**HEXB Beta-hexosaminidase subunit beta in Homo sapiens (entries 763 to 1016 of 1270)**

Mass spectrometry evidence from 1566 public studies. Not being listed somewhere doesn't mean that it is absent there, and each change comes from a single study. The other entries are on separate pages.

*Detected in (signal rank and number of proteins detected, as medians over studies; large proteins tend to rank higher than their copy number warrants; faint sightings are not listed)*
* A549-ACE2 cells (Homo sapiens with Severe acute respiratory syndrome-related coronavirus)  rank 2300 of 5700 (1 study)
* PLB-985 cells  rank 2300 of 5900 (1 study)
* SK-N-BE(2)-C cells  rank 2100 of 4700 (1 study)
* Burkitt lymphoma tumor  rank 2100 of 4900 (1 study)
* iPSC-derived neuronal cells  rank 2600 of 7600 (1 study)
* HLE-B3 cells  rank 2100 of 4600 (1 study)
* colon submucosa/wall  rank 1700 of 3000 (1 study)
* brain  rank 2200 of 5100 (3 studies, 2000 to 2900)
* BxPC-3 cells  rank 1800 of 3300 (3 studies, 1600 to 1900)
* A673 cells  rank 2400 of 5900 (2 studies, 2300 to 2400)
* SCC13 cells  rank 2000 of 4400 (1 study)
* right atrium  rank 2200 of 5200 (2 studies, 1900 to 2600)
* mature monocyte-derived dendritic cells (Homo sapiens with human herpesvirus 2)  rank 1900 of 3800 (1 study)
* pluripotent stem cells  rank 2400 of 5600 (1 study)
* naive T cells  rank 2300 of 5400 (1 study)
* Merkel cell carcinoma xenograft tumor (Homo sapiens with Mus musculus)  rank 3300 of 11000 (1 study)
* CCRF-CEM cells  rank 1900 of 3600 (1 study)
* craniopharyngioma  rank 1900 of 3600 (1 study)
* U2OS cells  rank 2600 of 6600 (11 studies, middle half 2200 to 3000)
* mature monocyte-derived dendritic cells  rank 2000 of 3800 (1 study)
* Caki-1 cells  rank 1500 of 2200 (3 studies, 580 to 1600)
* intrahepatic cholangiocarcinoma cell lines  rank 1700 of 2700 (1 study)
* naive B cells  rank 1900 of 3300 (2 studies, 700 to 3100)
* medulla oblongata  rank 1800 of 2900 (1 study)
* KARPAS-45 cells  rank 2000 of 3400 (1 study)
* RD cells (Homo sapiens with Enterovirus A71)  rank 1700 of 2600 (1 study)
* substantia nigra  rank 2400 of 5000 (2 studies, 2200 to 2600)
* feces (microbial community with Homo sapiens)  rank 1900 of 3000 (1 study)
* KBM-7 cells  rank 3000 of 7500 (1 study)
* frontal cortex  rank 2100 of 3700 (5 studies, 1100 to 2800)
* NLF cells  rank 2100 of 3600 (1 study)
* white matter  rank 2500 of 5200 (2 studies, 2100 to 2900)
* neuroblastoma cells  rank 2100 of 3800 (1 study)
* HSB-2 cells  rank 2000 of 3300 (1 study)
* mature monocyte-derived dendritic cells (Homo sapiens with human herpesvirus 1)  rank 2100 of 3800 (1 study)
* cerebellum  rank 2100 of 3700 (2 studies)
* Caki-2 cells  rank 2000 of 3300 (1 study)
* diffuse intrinsic pontine glioma cells  rank 1800 of 2600 (1 study)
* HEL92.1.7 cells  rank 2700 of 5800 (1 study)
* SW480 and SW620 cells  rank 2100 of 3700 (1 study)
* SUP-T1 cells  rank 2000 of 3100 (1 study)
* C-28/I2 cells  rank 2200 of 3800 (1 study)
* NCI-H1650 cells  rank 2100 of 3300 (1 study)
* LM2 cells  rank 3100 of 7400 (1 study)
* ALL-SIL cells  rank 2100 of 3300 (1 study)
* NB4 cells  rank 2600 of 4900 (2 studies, 1600 to 3500)
* dorsolateral prefrontal cortex  rank 1900 of 2800 (1 study)
* right atrial appendage  rank 2300 of 3900 (1 study)
* premotor cortex  rank 2200 of 3700 (1 study)
* B cells  rank 2400 of 4400 (2 studies, 1300 to 3600)
* brainstem  rank 2300 of 4000 (1 study)
* HK-2 cells  rank 2500 of 4600 (2 studies, 2200 to 2800)
* 143B cells  rank 2500 of 4500 (1 study)
* skeletal muscle  rank 2400 of 4200 (3 studies, 1400 to 2700)
* P12-ICHIKAWA cells  rank 2200 of 3300 (1 study)
* LOUCY cells  rank 2300 of 3600 (1 study)
* H4 neuroglioma cells  rank 2300 of 3500 (1 study)
* OCI-Ly1 cells  rank 3500 of 7900 (1 study)
* ERα-CALUX cells  rank 2700 of 4700 (1 study)
* spleen  rank 2200 of 3200 (1 study)
* olfactory bulb  rank 2300 of 3300 (1 study)
* perirhinal cortex  rank 2800 of 4900 (1 study)
* SK-N-BE(2) cells (Homo sapiens with Human alphaherpesvirus 3)  rank 3000 of 5600 (1 study)
* temporal lobe  rank 2500 of 3800 (1 study)
* COR-L24 cells  rank 3800 of 8500 (1 study)
* parietal cortex  rank 2500 of 3700 (1 study)
* HL-60 cells  rank 3000 of 5400 (5 studies, 1200 to 4000)
* hippocampus  rank 2800 of 4200 (3 studies, 2600 to 3200)
* soleus muscle  rank 3100 of 4700 (2 studies, 2400 to 3900)
* CA1 region of hippocampus  rank 3500 of 5300 (1 study)
* JeKo-1 cells  rank 3600 of 5500 (1 study)
* hippocampal graft (Homo sapiens with Mus musculus)  rank 4300 of 7600 (1 study)

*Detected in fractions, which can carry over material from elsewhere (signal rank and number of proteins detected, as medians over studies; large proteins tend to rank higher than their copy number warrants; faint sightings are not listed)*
* A549 cells, late endosomes (Homo sapiens with Influenza A virus)  rank 4 of 7200 (1 study)
* K562 cells, lysosomes  rank 8 of 3700 (1 study)
* IMR-90 cells, lysosomes  rank 7 of 1300 (1 study)
* HEK293T cells, lysosomes  rank 18 of 2700 (1 study)
* A549 cells, early endosomes (Homo sapiens with Influenza A virus)  rank 44 of 7400 (1 study)
* KM12L4a cells, culture medium  rank 28 of 2700 (1 study)
* LS1034 cells, culture medium  rank 44 of 5700 (1 study)
* engineered vascular tissue, soluble extract  rank 60 of 8100 (1 study)
* HCC4011 cells, culture medium  rank 25 of 850 (1 study)
* RKO cells, culture medium  rank 55 of 2200 (1 study)
* LoVo cells, culture medium  rank 57 of 2100 (1 study)
* SUIT-2 cells, culture medium  rank 55 of 1900 (1 study)
* nasal epithelial cells, mucus  rank 80 of 4000 (1 study)
* MIA PaCa-2 cells, culture medium  rank 66 of 2500 (3 studies, 9 to 120)
* metastatic melanoma tissue, extracellular vesicles  rank 110 of 6000 (1 study)
* MDA-MB-231 cells, culture medium  rank 74 of 2700 (3 studies, 59 to 160)
* K562 cells, lysosomal insoluble fraction  rank 92 of 3600 (1 study)
* H3255 cells, culture medium  rank 47 of 840 (1 study)
* ASC52telo cells, extracellular vesicles  rank 110 of 3700 (1 study)
* COLO 205 cells, culture medium  rank 88 of 2200 (1 study)
* Caco-2 cells, culture medium  rank 87 of 2100 (2 studies, 63 to 110)
* A431 cells, culture medium  rank 67 of 1100 (1 study)
* pancreatic ductal adenocarcinoma cells, secretome  rank 110 of 3100 (1 study)
* fibroblasts, organelles  rank 160 of 6700 (1 study)
* fibroblasts, organelles (Homo sapiens with Murine respirovirus)  rank 180 of 6700 (1 study)
* skin, amyloid fibril extract  rank 95 of 1900 (1 study)
* bronchial epithelial cells, mucus  rank 140 of 4000 (1 study)
* myotubes, culture medium  rank 110 of 2500 (1 study)
* colorectal cancer organoids, culture medium  rank 140 of 3700 (1 study)
* SW1573 cells, culture medium  rank 75 of 970 (1 study)
* H1975 cells, culture medium  rank 77 of 920 (2 studies, 30 to 120)
* HPDE H6c7 cells, culture medium  rank 59 of 510 (1 study)
* AsPC-1 cells, culture medium  rank 98 of 1300 (1 study)
* LN-229 cells, culture medium  rank 38 of 200 (1 study)
* endometrial stromal cells, culture medium  rank 69 of 620 (1 study)
* RPE-1 cells, culture medium  rank 67 of 410 (1 study)
* DiFi cells, supermeres  rank 110 of 1100 (2 studies, 61 to 160)
* HCC4006 cells, culture medium  rank 98 of 850 (1 study)
* mesenchymal stromal cells, extracellular vesicles  rank 170 of 2200 (1 study)
* bronchoalveolar lavage fluid, depleted of abundant proteins  rank 150 of 1700 (1 study)
* PANC-1 cells, culture medium  rank 160 of 1600 (3 studies, 13 to 350)
* H2228 cells, culture medium  rank 140 of 1300 (1 study)
* 3D bone model, culture medium  rank 190 of 2300 (1 study)
* IMR-90 cells, soluble fraction  rank 340 of 7100 (1 study)
* circulating angiogenic cells, culture medium  rank 140 of 1100 (1 study)
* breast cancer cell lines, culture medium  rank 160 of 1500 (1 study)
* LoVo cells, extracellular vesicles  rank 180 of 2000 (1 study)
* HT-29 cells, culture medium  rank 190 of 2200 (1 study)
* bronchial epithelial cells, apical secretome  rank 95 of 500 (1 study)
* MDA-MB-468 cells, culture medium  rank 210 of 2400 (1 study)
* OMM2.5 cells, extracellular vesicles  rank 180 of 1600 (1 study)
* JEG-3 cells, extracellular vesicles (Homo sapiens with Zika virus)  rank 180 of 1600 (1 study)
* A549 cells, culture medium  rank 250 of 2900 (2 studies, 200 to 290)
* HCT116 cells, membranes  rank 280 of 3800 (1 study)
* HS-5 cells, culture medium  rank 200 of 1900 (1 study)
* K562 cells, mitochondria insoluble fraction  rank 240 of 2700 (1 study)
* ARPE-19 cells, extracellular vesicles  rank 190 of 1700 (1 study)
* HNSCC cell lines, culture medium  rank 260 of 3000 (1 study)
* LN-308 cells, culture medium  rank 160 of 1100 (1 study)
* WI-26 fibroblasts, culture medium  rank 220 of 2000 (1 study)
* adipose-derived stem cells, culture medium  rank 130 of 700 (1 study)
* HaCaT cells, culture medium  rank 150 of 890 (2 studies, 140 to 160)
* fibroblasts, culture medium  rank 180 of 1300 (1 study)
* hTERT-RPE1 cells, culture medium  rank 120 of 540 (1 study)
* spinal microtissues, culture medium  rank 150 of 830 (1 study)
* adipose-derived mesenchymal stromal cells, culture medium  rank 160 of 880 (3 studies, 100 to 400)
* pancreatic cancer stem cells, culture medium  rank 200 of 1400 (1 study)
* liver, mitochondria  rank 120 of 480 (1 study)
* RPMI 8226 cells, cell surface  rank 270 of 2400 (1 study)
* foreskin fibroblasts, cytoplasm  rank 420 of 5900 (1 study)
* LNCaP cells, extracellular vesicles  rank 350 of 3800 (1 study)
* HEK293 cells, mitochondria  rank 330 of 3400 (5 studies, 190 to 1000)
* MOLM-13 cells, mitochondria  rank 260 of 2100 (1 study)
* THP-1 macrophages, culture medium  rank 200 of 1200 (1 study)
* SW480 cells, culture medium  rank 360 of 3700 (2 studies, 320 to 400)
* urine, extracellular vesicles  rank 310 of 2800 (2 studies, 280 to 340)
* BxPC-3 cells, culture medium  rank 300 of 2600 (1 study)
* colorectal cancer cell lines, culture medium  rank 380 of 4100 (1 study)
* H1703 cells, culture medium  rank 200 of 1100 (1 study)
* T98G cells, culture medium  rank 130 of 450 (1 study)
* HCC4018 cells, culture medium  rank 240 of 1500 (1 study)
* MIA PaCa-2 cells, soluble fraction  rank 280 of 2000 (1 study)
* pancreatic cancer cell lines, culture medium  rank 340 of 2900 (2 studies, 260 to 420)
* Huh7 cells, culture medium  rank 240 of 1400 (1 study)
* JEG-3 cells, extracellular vesicles  rank 260 of 1600 (1 study)
* NCI-H2081 cells, culture medium  rank 250 of 1400 (1 study)
* Capan-2 cells, culture medium  rank 160 of 560 (1 study)
* keratinocytes, culture medium  rank 250 of 1400 (2 studies)
* HEK293T cells, culture medium  rank 270 of 1600 (1 study)
* pancreatic cancer cells, culture medium  rank 250 of 1300 (1 study)
* HUVEC, culture medium  rank 390 of 3100 (1 study)
* adipocytes, culture medium  rank 280 of 1600 (1 study)
* mesenchymal stem cells, culture medium  rank 220 of 950 (1 study)
* HEK293F cells, microsomes  rank 420 of 3500 (1 study)
* cerebrospinal fluid, bead-enriched fraction  rank 280 of 1500 (1 study)
* MCF7 cells, membrane and organelle fraction  rank 310 of 1800 (1 study)
* HT-29 cells, extracellular vesicles  rank 360 of 2300 (1 study)
* dental pulp stem cells, culture medium  rank 360 of 2300 (1 study)
* AMO-1 cells, cell surface  rank 430 of 3400 (1 study)
* cancer-associated fibroblasts, culture medium  rank 480 of 4100 (1 study)
* breast fibroblasts, extracellular vesicles  rank 330 of 1900 (1 study)
* PC-3 cells, membranes  rank 530 of 4600 (1 study)
* glioblastoma cells, culture medium  rank 380 of 2300 (2 studies, 300 to 460)
* HEK293 cells, soluble fraction  rank 520 of 4300 (1 study)
* monocyte-derived macrophages, culture medium  rank 250 of 930 (1 study)
* lung cancer cell lines, culture medium  rank 540 of 4100 (1 study)
* HEK293T cells, mitochondria  rank 450 of 2800 (1 study)
* PLB-985 cells, extracellular vesicles  rank 330 of 1500 (1 study)
* bone marrow mesenchymal stromal cells, culture medium  rank 380 of 1900 (1 study)
* brain microvascular endothelial cells, extracellular vesicles  rank 410 of 2200 (2 studies, 260 to 560)
* stem cells from human exfoliated deciduous teeth, culture medium  rank 400 of 2100 (1 study)
* MHCC97L cells, culture medium  rank 290 of 1100 (1 study)
* fibroblasts, nucleus  rank 710 of 6600 (1 study)
* engineered vascular tissue, ECM-enriched extract (guanidine)  rank 780 of 7800 (1 study)
* amniotic fluid, extracellular vesicles  rank 520 of 3400 (3 studies, 220 to 740)
* HPDE cells, culture medium  rank 400 of 2000 (1 study)
* HCT116 cells, cytoplasm  rank 510 of 3200 (1 study)
* HBEC34-KT cells, culture medium  rank 330 of 1400 (1 study)
* carotid atherosclerotic plaque, extracellular vesicles  rank 290 of 1100 (1 study)
* PLB-985 cells, extracellular vesicles (Homo sapiens with Aspergillus fumigatus)  rank 350 of 1500 (1 study)
* stomach, ultrafiltrate below 10 kDa  rank 380 of 1700 (1 study)
* trophectoderm stem cells, cell surface  rank 300 of 1000 (1 study)
* K562 cells, mitochondria  rank 530 of 3100 (1 study)
* fibroblasts, nucleus (Homo sapiens with Murine respirovirus)  rank 780 of 6600 (1 study)
* K562 cells, mitochondria soluble fraction  rank 450 of 2200 (1 study)
* MCF-7 cells, extracellular vesicles  rank 460 of 2300 (2 studies, 250 to 670)
* MM.1S cells, cell surface  rank 530 of 2900 (1 study)
* HCT116 cells, culture medium  rank 490 of 2400 (2 studies, 400 to 580)
* SH-SY5Y cells, mitochondria  rank 550 of 3000 (1 study)
* SK-N-BE(2)-C cells, plasma membrane  rank 720 of 4900 (1 study)
* vascular smooth muscle cells, extracellular vesicles  rank 640 of 3900 (1 study)
* MDA-MB-231 cells, extracellular vesicles  rank 460 of 1900 (1 study)
* THP-1 macrophages, lipid droplets  rank 420 of 1600 (1 study)
* angular gyrus, sarkosyl-insoluble fraction  rank 910 of 7500 (1 study)
* DiFi cells, extracellular nanoparticles  rank 380 of 1300 (1 study)
* U2OS cells, mitochondrial membranes  rank 660 of 3600 (1 study)
* BJ fibroblasts, protein aggregates  rank 430 of 1500 (1 study)
* SK-N-AS cells, plasma membrane  rank 740 of 4400 (1 study)
* retinal pigment epithelium, mitochondria-enriched fraction  rank 740 of 4100 (1 study)
* ARPE-19 cells, late endosomes  rank 570 of 2400 (1 study)
* glioblastoma cells, mitochondria-associated membranes  rank 1000 of 7500 (1 study)
* DOK cells, migrasomes  rank 580 of 2300 (1 study)
* pancreatic stellate cells, culture medium  rank 570 of 2100 (1 study)
* adipocytes, mitochondria  rank 580 of 2000 (1 study)
* fibroblasts, mitochondria  rank 640 of 2300 (1 study)
* NBL-S cells, plasma membrane  rank 930 of 4800 (1 study)
* 16HBE14o- cells, microvesicles  rank 840 of 3800 (1 study)
* TOM-1 cells, cell surface  rank 650 of 2300 (1 study)
* blood plasma, depleted of abundant proteins  rank 650 of 2200 (3 studies, 400 to 760)
* PC-3 cells, extracellular vesicles  rank 840 of 3600 (1 study)
* LAPC-4 cells, extracellular vesicles  rank 1000 of 5600 (1 study)
* retina, lysis buffer extract  rank 930 of 4400 (1 study)
* HEK293 cells, exported nanoparticle-condensate complexes  rank 710 of 2500 (1 study)
* hippocampus, RIPA buffer extract  rank 920 of 4200 (1 study)
* SH-SY5Y cells, cell surface  rank 690 of 2300 (1 study)
* ARPE-19 cells, early endosomes  rank 750 of 2600 (1 study)
* virions (Human betaherpesvirus 5 with Homo sapiens)  rank 780 of 2800 (1 study)
* kidney organoids, cellular fraction  rank 950 of 4100 (1 study)
* brain white matter, myelin  rank 1000 of 4600 (1 study)
* SH-SY5Y cells, plasma membrane  rank 1000 of 4600 (1 study)
* HAP1 cells, mitochondria  rank 780 of 2700 (1 study)
* HCT116 cells, nucleus  rank 1100 of 4700 (1 study)
* NLF cells, plasma membrane  rank 1000 of 4300 (1 study)
* HEK293F cells, cytoplasm  rank 1200 of 5700 (1 study)
* liver, low-speed pellet  rank 960 of 3600 (1 study)
* BEAS-2B cells, cytoplasm  rank 1000 of 3800 (1 study)
* HEK293 cells, nucleoplasm  rank 1000 of 4000 (1 study)
* K562 cells, NP-40-soluble fraction  rank 1200 of 5400 (1 study)
* iPSC-derived cardiac fibroblast matrix, decellularized extracellular matrix  rank 1300 of 5700 (1 study)
* fibroblasts, cytosol (Homo sapiens with Murine respirovirus)  rank 1400 of 5900 (1 study)
* Jurkat cells, extracellular vesicles  rank 1200 of 4600 (1 study)
* MDA-MB-231 cells, cytosol  rank 1200 of 4200 (1 study)
* retina, RIPA buffer extract  rank 1300 of 4600 (1 study)
* fibroblasts, cytosol  rank 1600 of 6100 (1 study)

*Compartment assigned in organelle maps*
* lysosome  U2OS cells, Flp-In 293 cells, MRC-5 cells, fibroblasts, HFFF2 cells, liver, HEK293 cells, SGBS adipocytes, SGBS preadipocytes, iNeurons, CFBE41o- cells, A549 cells

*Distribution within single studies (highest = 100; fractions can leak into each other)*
* skin cancer cell lines 100, central nervous system cancer cell lines 99, biliary tract cancer cell lines 86, endometrium cancer cell lines 83, down to haematopoietic and lymphoid cancer cell lines 38
* T47D cells 100, MCF7 cells 80, HCC1419 cells 75, MDA-MB-157 cells 68, down to SUM149PT cells 38
* SUM185PE cells 100, HCC1937 cells 45, MDA-MB-231 cells 42, MDA-MB-468 cells 35, down to BT-549 cells 26
* foreskin fibroblasts 100, embryoid bodies 26, induced pluripotent stem cells 23
* foreskin fibroblasts 100, embryoid bodies 61, embryonic stem cells 47
* foreskin fibroblasts 100, embryoid bodies 74, embryonic stem cells 52
* TOM-1 cells cell surface 100, SEM cells cell surface 59, BV-173 cells cell surface 54, SUP-B15 cells cell surface 45, down to BEL-1 cells cell surface 8